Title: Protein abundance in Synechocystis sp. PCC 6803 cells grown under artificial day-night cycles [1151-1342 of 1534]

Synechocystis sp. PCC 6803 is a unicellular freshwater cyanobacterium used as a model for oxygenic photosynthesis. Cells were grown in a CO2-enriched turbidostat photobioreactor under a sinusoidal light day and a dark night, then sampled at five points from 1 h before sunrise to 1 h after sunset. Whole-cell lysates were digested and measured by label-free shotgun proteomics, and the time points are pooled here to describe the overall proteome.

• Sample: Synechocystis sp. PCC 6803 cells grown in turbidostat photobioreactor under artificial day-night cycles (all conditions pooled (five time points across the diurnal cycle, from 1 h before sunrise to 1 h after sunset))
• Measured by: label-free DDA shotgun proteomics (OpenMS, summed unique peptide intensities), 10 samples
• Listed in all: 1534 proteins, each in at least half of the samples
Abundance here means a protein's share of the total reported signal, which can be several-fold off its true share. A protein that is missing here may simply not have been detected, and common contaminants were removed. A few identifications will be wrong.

• sll0601 – Deaminated glutathione amidase	35 ppm
• sll8001 – Sll8001 protein	35 ppm
• hisZ – ATP phosphoribosyltransferase regulatory subunit	35 ppm
• sll1371 – Catabolite gene activator protein	35 ppm
• slr1116 – Slr1116 protein	35 ppm
• sll1283	35 ppm
• slr0361 – Uncharacterized RNA pseudouridine synthase slr0361	35 ppm
• slr1218 – Slr1218 protein	35 ppm
• ureB – Urease subunit beta	35 ppm
• sll1542 – Sll1542 protein	35 ppm
• slr1448	35 ppm
• hhoB – Putative serine protease HhoB	34 ppm
• slr0646	34 ppm
• sll0071 – Sll0071 protein	34 ppm
• slr0454 – Cation or drug efflux system protein	34 ppm
• slr0804	34 ppm
• ribD – Riboflavin biosynthesis protein RibD	34 ppm
• slr0605 – Slr0605 protein	34 ppm
• slr0589 – Slr0589 protein	34 ppm
• slr1577 – Slr1577 protein	34 ppm
• slr0397 – Slr0397 protein	34 ppm
• slr1809 – Slr1809 protein	34 ppm
• slr0913 – Slr0913 protein	34 ppm
• slr1612 – Slr1612 protein	34 ppm
• slr0401 – Spermidine/putrescine-binding periplasmic protein	33 ppm
• sll1307 – Sll1307 protein	33 ppm
• slr0023 – Slr0023 protein	33 ppm
• sll1489 – Sll1489 protein	33 ppm
• sll0749 – Sll0749 protein	33 ppm
• slr2081	33 ppm
• slr5005 – Slr5005 protein	33 ppm
• rsmA – Ribosomal RNA small subunit methyltransferase A	33 ppm
• sll0007 – Sll0007 protein	33 ppm
• sll1222 – Sll1222 protein	33 ppm
• slr0535 – Serine proteinase	33 ppm
• slr0236 – Slr0236 protein	33 ppm
• sll0614 – Sll0614 protein	33 ppm
• slr2124 – Short-chain alcohol dehydrogenase family	32 ppm
• rpmI – Large ribosomal subunit protein bL35	32 ppm
• panB – 3-methyl-2-oxobutanoate hydroxymethyltransferase	32 ppm
• mnmG – tRNA uridine 5-carboxymethylaminomethyl modification enzyme MnmG	32 ppm
• sll0509 – Ap-4-A phosphorylase II	32 ppm
• rnz – Ribonuclease Z	32 ppm
• preA – Prenyl transferase	32 ppm
• fni – Isopentenyl-diphosphate delta-isomerase	32 ppm
• sll0274 – Sll0274 protein	32 ppm
• ssl2138 – Ssl2138 protein	32 ppm
• sll1673 – histidine kinase	31 ppm
• slr0267 – Ribosome biogenesis GTPase A	31 ppm
• sll0456 – Sll0456 protein	31 ppm
• sll1496 – Mannose-1-phosphate guanyltransferase	31 ppm
• sll1293 – Sll1293 protein	31 ppm
• sll0546 – Uncharacterized protein sll0546	31 ppm
• sll1491 – Uncharacterized WD repeat-containing protein sll1491	31 ppm
• slr1923 – Slr1923 protein	31 ppm
• slr1110 – Slr1110 protein	31 ppm
• dnaJ2 – Chaperone protein DnaJ 2	31 ppm
• slr6050 – site-specific DNA-methyltransferase (adenine-specific)	30 ppm
• sll1713	30 ppm
• sll0596 – Sll0596 protein	30 ppm
• sll1366 – Helicase of the snf2/rad54 family	30 ppm
• ureC – Urease subunit alpha	30 ppm
• queA – S-adenosylmethionine:tRNA ribosyltransferase-isomerase	30 ppm
• menG – 2-phytyl-1,4-naphtoquinone methyltransferase	29 ppm
• slr0989 – Probable transcriptional regulatory protein slr0989	29 ppm
• sll1696 – Sll1696 protein	29 ppm
• dtd3 – D-aminoacyl-tRNA deacylase	29 ppm
• kaiB3 – Circadian clock protein KaiB3	29 ppm
• slr1816 – Slr1816 protein	29 ppm
• slr0378 – 7-beta-(4-carbaxybutanamido)cephalosporanic acid acylase	29 ppm
• slr1503 – Slr1503 protein	29 ppm
• slr1597 – Slr1597 protein	29 ppm
• pyrB – Aspartate carbamoyltransferase catalytic subunit	29 ppm
• sll1897 – Sll1897 protein	29 ppm
• spkF – Serine/threonine-protein kinase F	29 ppm
• ccmO – Carboxysome assembly protein CcmO	29 ppm
• slr1257 – Slr1257 protein	29 ppm
• ssr2049	28 ppm
• sll0230 – UPF0045 protein sll0230	28 ppm
• sll1959	28 ppm
• sll1054 – Sll1054 protein	28 ppm
• dnaE-N – DNA polymerase III subunit alpha	28 ppm
• slr1924 – D-alanyl-D-alanine carboxypeptidase	28 ppm
• sll1940 – Sll1940 protein	28 ppm
• slr1681 – Slr1681 protein	28 ppm
• sll1950 – Sll1950 protein	28 ppm
• slr0534	28 ppm
• slr1302 – Slr1302 protein	28 ppm
• sll0066 – Sll0066 protein	28 ppm
• slr2105 – Slr2105 protein	28 ppm
• slr1732 – Slr1732 protein	27 ppm
• sll0639 – Sll0639 protein	27 ppm
• slr1395 – Slr1395 protein	27 ppm
• slr0480	27 ppm
• rimM – Ribosome maturation factor RimM	27 ppm
• slr0864 – ABC transporter	27 ppm
• slr1207 – Slr1207 protein	27 ppm
• slr1419 – Uncharacterized SufE-like protein slr1419	27 ppm
• sll1766 – Uncharacterized protein sll1766	27 ppm
• slr0036	27 ppm, detected in 8 of 10
• sll1739 – Sll1739 protein	27 ppm
• gloB – Hydroxyacylglutathione hydrolase	27 ppm
• slr0089	27 ppm
• sll0100 – Probable hydrolase sll0100	27 ppm
• csd – Probable cysteine desulfurase	26 ppm
• slr0935 – Slr0935 protein	26 ppm
• slr1519	26 ppm
• gmhA – Phosphoheptose isomerase	26 ppm
• sll0867 – Sll0867 protein	26 ppm
• slr0516 – Uncharacterized protein slr0516	26 ppm
• slr1901 – ABC transporter	26 ppm
• sll1884 – Sll1884 protein	26 ppm
• pdxJ – Pyridoxine 5'-phosphate synthase	26 ppm
• thyX – Flavin-dependent thymidylate synthase	25 ppm
• ssl3044 – Hydrogenase component	25 ppm
• desC – sn-1 stearoyl-lipid 9-desaturase	25 ppm
• ackA – Acetate kinase	25 ppm
• slr1552 – Slr1552 protein	25 ppm
• sll1532 – Sll1532 protein	25 ppm
• trpE2 – Anthranilate synthase component I-like protein	25 ppm
• slr2099 – histidine kinase	25 ppm
• hisG – ATP phosphoribosyltransferase	25 ppm
• rsmI – Ribosomal RNA small subunit methyltransferase I	25 ppm
• slr0596 – Creatinine amidohydrolase	25 ppm
• sphX – Protein SphX	25 ppm
• smc – Chromosome partition protein Smc	25 ppm
• slr0664 – Slr0664 protein	24 ppm
• slr2041	24 ppm
• sll1541 – Apocarotenoid-15,15'-oxygenase	24 ppm
• ssl0564 – Response regulator like protein	24 ppm
• slr0211 – Slr0211 protein	24 ppm
• sll1381 – Sll1381 protein	24 ppm
• slr0207 – gluconokinase	24 ppm
• slr1378 – Slr1378 protein	24 ppm
• sll1624 – Regulatory components of sensory transduction system	24 ppm
• sll0072 – Sll0072 protein	24 ppm
• slr1468 – Tymocyte protein cThy28kD	24 ppm
• sll1687 – Sll1687 protein	24 ppm
• sll1039 – Sll1039 protein	24 ppm
• sasA – Adaptive-response sensory kinase SasA	24 ppm
• ssl0105	23 ppm
• trmB – tRNA (guanine-N(7)-)-methyltransferase	23 ppm
• sll1466 – Sll1466 protein	23 ppm
• slr1673 – Uncharacterized tRNA/rRNA methyltransferase slr1673	23 ppm
• slr0904 – Slr0904 protein	23 ppm
• sll1004 – Sll1004 protein	23 ppm
• frmA – S-(hydroxymethyl)glutathione dehydrogenase	23 ppm
• slr0937 – Slr0937 protein	23 ppm
• slr1189 – Slr1189 protein	23 ppm
• sll1563 – Sll1563 protein	23 ppm
• sll1507 – Sll1507 protein	22 ppm
• rpmA – Large ribosomal subunit protein bL27	22 ppm
• sll6093 – ParA family chromosome partitioning protein	22 ppm
• sll0659 – Sll0659 protein	22 ppm
• sll1905 – Circadian input-output histidine kinase CikA	22 ppm
• ssr2551 – Ssr2551 protein	22 ppm
• htrA – Putative serine protease HtrA	22 ppm
• slr0458 – Slr0458 protein	22 ppm
• slr1035 – Slr1035 protein	22 ppm
• coaD – Phosphopantetheine adenylyltransferase	22 ppm
• slr1821 – Putative zinc metalloprotease slr1821	22 ppm
• sll1584 – Sll1584 protein	22 ppm
• slr0306 – Slr0306 protein	22 ppm
• sll1568 – Fibrillin	21 ppm
• sll1612	21 ppm
• sll0827 – Sll0827 protein	21 ppm
• slr1219	21 ppm
• slr1501 – Slr1501 protein	21 ppm
• slr1287 – Slr1287 protein	21 ppm
• sll1291 – PatA subfamily	21 ppm
• def – Peptide deformylase	21 ppm, detected in 9 of 10
• rplY – Large ribosomal subunit protein bL25	21 ppm
• slr9101	21 ppm
• slr2059 – Ferredoxin	21 ppm
• slr1071 – Slr1071 protein	21 ppm
• cofH – 5-amino-6-(D-ribitylamino)uracil--L-tyrosine 4-hydroxyphenyl transferase	21 ppm
• slr1928 – Slr1928 protein	21 ppm
• slr1243 – Slr1243 protein	20 ppm
• sll0182 – Uncharacterized ABC transporter ATP-binding protein sll0182	20 ppm
• slr0914 – Slr0914 protein	20 ppm
• purU – Formyltetrahydrofolate deformylase	20 ppm
• sll1252 – Sll1252 protein	20 ppm
• sll5066 – Sll5066 protein	20 ppm
• slr0402 – dITP/XTP pyrophosphatase	20 ppm
• slr1762 – Slr1762 protein	20 ppm
• sll1913 – Sll1913 protein	20 ppm
• nadK1 – NAD kinase 1	20 ppm
• minC – Probable septum site-determining protein MinC	20 ppm
• lipA1 – Lipoyl synthase 1	20 ppm
• sll1135 – Sll1135 protein	20 ppm
• slr0981 – Slr0981 protein	20 ppm
• sll0505	20 ppm